**PKM (Pyruvate kinase PKM), Gallus gallus**

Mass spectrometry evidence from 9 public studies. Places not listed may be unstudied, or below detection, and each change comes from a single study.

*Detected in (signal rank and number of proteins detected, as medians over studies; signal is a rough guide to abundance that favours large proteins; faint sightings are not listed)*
DF-1 cells (Gallus gallus with Infectious bursal disease virus)	no. 4 of 2900 (1 study)
DT40 cells	no. 6 of 5100 (2 studies, 3 to 9)
DF-1 cells	no. 5 of 2800 (1 study)
breast muscle	no. 10 of 1300 (1 study)
skeletal muscle	no. 73 of 1000 (1 study)
blood plasma	no. 100 of 660 (1 study)
liver	no. 560 of 1200 (1 study)
brain	no. 2500 of 6300 (1 study)
bursa of Fabricius (Gallus gallus with Reticuloendotheliosis virus)	no. 3500 of 5600 (1 study)

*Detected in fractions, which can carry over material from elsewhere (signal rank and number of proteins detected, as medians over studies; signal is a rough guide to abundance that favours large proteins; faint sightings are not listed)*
pectoralis major muscle, sarcoplasmic reticulum	no. 3 of 1700 (1 study)